== Caenorhabditis elegans CELE_F01G4.4 CNH domain-containing protein ==

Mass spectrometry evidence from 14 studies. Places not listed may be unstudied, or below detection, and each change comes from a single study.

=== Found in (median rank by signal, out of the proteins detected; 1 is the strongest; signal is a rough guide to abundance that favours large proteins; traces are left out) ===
- gonad; rank 1000 of 2700 (1 study)
- whole organism; rank 1800 of 4500 (3 studies, 1600 to 2900)
- whole animal; rank 2000 of 5000 (3 studies, 1500 to 2600)
- young adult; rank 2200 of 5400 (1 study)
- whole body; rank 2200 of 5100 (3 studies, 1600 to 2700)

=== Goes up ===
- single whole adult Caenorhabditis elegans worms | adult day 10 vs adult day 5 | 1.8x (n=10)

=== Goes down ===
- whole adult Caenorhabditis elegans worms fed E. coli HT115 | adult day 12 vs adult day 2, both control RNAi | 1.6x (n=5)

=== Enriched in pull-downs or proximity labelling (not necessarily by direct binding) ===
- streptavidin pull-downs of biotinylated proteins from whole Caenorhabditis elegans animals | DAF-16::TurboID pull-down vs control line pull-down, wild-type background | quantified only in DAF-16 wild type (n=3)
- streptavidin pull-downs of biotinylated proteins from whole Caenorhabditis elegans animals | DAF-16::TurboID pull-down in daf-2(e1370) vs control line pull-down | quantified only in DAF-16 daf-2 (n=3)
- TurboID proximity-labelling pull-downs from adult Caenorhabditis elegans | TurboID::PRG-1 pull-down vs TurboID::PIE-1 3'UTR control | 14x (n=3)

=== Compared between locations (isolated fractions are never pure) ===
- Caenorhabditis elegans | gonad vs intestine, tissue pooled from five worms | quantified only in gonad, 5 worms (n=4)